OsJ_02582 (Uncharacterized protein) in Oryza sativa

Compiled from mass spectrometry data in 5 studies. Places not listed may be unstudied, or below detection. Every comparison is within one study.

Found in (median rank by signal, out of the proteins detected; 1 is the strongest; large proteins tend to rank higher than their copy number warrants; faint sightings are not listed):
- leaf	#870 of 7500 (3 studies, 620 to 2600)
- cultured cells	#490 of 1900 (1 study)
- seed	#3600 of 6000 (1 study)

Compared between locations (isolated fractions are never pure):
- seed vs leaf [Oryza sativa]: 3x higher (n=3)